# yqaP – Uncharacterized protein YqaP, Bacillus subtilis

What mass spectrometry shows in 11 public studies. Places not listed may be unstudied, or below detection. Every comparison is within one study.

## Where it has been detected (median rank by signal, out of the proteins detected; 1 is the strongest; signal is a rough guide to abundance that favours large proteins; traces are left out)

spores and germinating cells; no. 260 of 1500 (1 study)
pellicle biofilm; no. 360 of 2500 (1 study)
cultured cells; no. 520 of 1700 (7 studies, 230 to 680)

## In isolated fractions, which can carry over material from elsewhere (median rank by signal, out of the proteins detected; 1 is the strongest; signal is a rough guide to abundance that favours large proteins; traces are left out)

cultured cells, cytosol; no. 300 of 1100 (1 study)
cultured cells, soluble fraction; no. 400 of 1700 (1 study)

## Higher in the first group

subtilin-induced IsaA production (2 h) vs non-induced [crude membrane fraction of Bacillus subtilis 168 carrying pRAG3::isaA grown in LB medium]: quantified only in IsaA induced (n=3)
60 min at 54 °C vs before heat shock, ymcA deletion [Bacillus subtilis cultures grown in LB medium at 37 °C]: 2.1-fold (n=3)
transition phase vs late exponential phase, ymcA deletion [Bacillus subtilis 168 cells grown in LB]: 1.7-fold (n=4)
20 h vs 8 h of biofilm growth [pellicle biofilm of Bacillus subtilis NCIB 3610]: 2.8-fold (n=3)
32 h vs 8 h of biofilm growth [pellicle biofilm of Bacillus subtilis NCIB 3610]: 2.9-fold (n=3)

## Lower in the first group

ymcA deletion vs wild type, late exponential phase [Bacillus subtilis 168 cells grown in LB]: 1.5-fold (n=4)